## PF3D7_1409300 DNA damage-inducible protein 1, putative, Plasmodium falciparum [Q8IM03]

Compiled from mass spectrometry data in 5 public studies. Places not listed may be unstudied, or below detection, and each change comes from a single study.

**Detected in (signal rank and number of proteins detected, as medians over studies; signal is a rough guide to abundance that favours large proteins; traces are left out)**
asexual blood stage (Plasmodium falciparum with Homo sapiens) — rank 840 of 5900 (1 study)
cultured cells — rank 960 of 3800 (2 studies, 260 to 1700)
cultured cells (Plasmodium falciparum with Homo sapiens) — rank 910 of 2600 (1 study)
stage V gametocytes — rank 940 of 2300 (1 study)
gametocytes — rank 1300 of 4300 (1 study)